Saccharomyces cerevisiae SQS1 (Protein SQS1)

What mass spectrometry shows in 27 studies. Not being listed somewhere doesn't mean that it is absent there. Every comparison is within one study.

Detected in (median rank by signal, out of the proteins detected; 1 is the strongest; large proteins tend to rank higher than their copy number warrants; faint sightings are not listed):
- cultured cells [no. 2100 of 3700 (15 studies, middle half 1700 to 2400)]

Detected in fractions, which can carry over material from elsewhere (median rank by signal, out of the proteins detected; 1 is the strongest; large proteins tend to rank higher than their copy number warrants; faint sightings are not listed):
- cultured cells, chromatin [no. 1200 of 4600 (1 study)]
- cultured cells, nucleus [no. 1000 of 3400 (1 study)]

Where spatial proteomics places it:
- nucleus [yeast cells]

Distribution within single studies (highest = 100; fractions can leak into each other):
- fractions of cultured cells: carbonate-washed membranes 100, ER membranes, Rtn1 immunoisolation 55, crude membranes 53, whole 45

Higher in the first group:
- Saccharomyces cerevisiae cells | 42 °C for 60 min vs 25 °C, wild type | 3.8x (n=3)
- Saccharomyces cerevisiae cells | 37 °C for 60 min vs 25 °C, Hsf1-depleted Msn2/4-deleted cells | 2.3x (n=3)
- Saccharomyces cerevisiae anchor-away strain cells | 42 °C for 30 min vs 25 °C, control strain | 2.9x (n=3)
- Saccharomyces cerevisiae anchor-away strain cells | 42 °C for 30 min vs 25 °C, Hsf1-depleted Msn2/4-deleted cells | 3.2x (n=3)
- Saccharomyces cerevisiae anchor-away strain cells | Hsf1 depletion with Msn2/Msn4 deletion vs control strain, at 37 °C for 30 min | 3.2x (n=3)

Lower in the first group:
- clarified lysate of Saccharomyces cerevisiae BY4742 cells from log-phase culture | desiccated and rehydrated soluble fraction vs total lysate | 2.6x (n=3)

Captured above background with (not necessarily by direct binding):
- anti-FLAG pull-downs from Saccharomyces cerevisiae cells | FLAG-tagged Jlp2 pull-down vs HA-tagged Jlp2 control | 11x (n=4)
- streptavidin pull-downs from biotin-labelled Saccharomyces cerevisiae cells treated with rapamycin (200 ng/ml, 30 min) | TurboID-V5-Rts3 vs TurboID-V5-Envy | 2.4x (n=3)
- streptavidin pull-downs from biotin-labelled Saccharomyces cerevisiae cells treated with rapamycin (200 ng/ml, 30 min) | TurboID-V5-Rts3 vs NLS-TurboID-V5-Envy | 2.1x (n=3)

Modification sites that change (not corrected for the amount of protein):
- S105 phosphorylation (P53866): Saccharomyces cerevisiae cells grown in SD medium | heat shock vs exponential growth, both untreated | quantified only in exponential untreated (n=3)
- S260 phosphorylation (P53866): Saccharomyces cerevisiae wild-type cells grown in synthetic dextrose complete medium | nitrogen starvation vs exponential growth, wild type | 1.9x lower (n=6)
- S264 phosphorylation (P53866): Saccharomyces cerevisiae cells grown in synthetic dextrose complete medium | rapamycin for 1 h vs untreated, in npr1 deletion cells | 1.7x higher (n=3)
- S334 phosphorylation (P53866): Saccharomyces cerevisiae BY4741 cells | starvation vs exponential growth | 3.9x higher (n=2)
- S345 phosphorylation (P53866): Saccharomyces cerevisiae cells grown in synthetic dextrose complete medium | rapamycin for 1 h vs untreated, in npr1 deletion cells | 1.8x lower (n=3)
- S649 phosphorylation (P53866): Saccharomyces cerevisiae wild-type cells grown in synthetic dextrose complete medium | nitrogen starvation vs exponential growth, wild type | 3.3x higher (n=6)